**SI (Sucrase-isomaltase, intestinal), Sus scrofa**

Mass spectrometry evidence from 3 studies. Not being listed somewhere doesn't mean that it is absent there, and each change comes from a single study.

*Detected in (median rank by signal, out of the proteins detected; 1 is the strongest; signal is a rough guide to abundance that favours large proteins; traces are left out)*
- ileal contents — no. 10 of 270 (1 study)
- jejunum — no. 59 of 3500 (1 study)
- ileum — no. 150 of 3300 (1 study)
- jejunum — no. 320 of 1300 (1 study)
- proximal colon — no. 750 of 3500 (1 study)
- stomach fundus — no. 800 of 2400 (1 study)
- duodenum — no. 970 of 3500 (1 study)
- cecum — no. 1000 of 3500 (1 study)

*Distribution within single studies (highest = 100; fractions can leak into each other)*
- jejunum 100, proximal colon 49, distal colon 48

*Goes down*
- jejunum of 7-day-old piglets; PEDV infection vs uninfected control: 12× (n=7)

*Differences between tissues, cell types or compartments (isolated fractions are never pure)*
- gastrointestinal mucus of adult pig; jejunum vs proximal colon: 2× higher (n=3)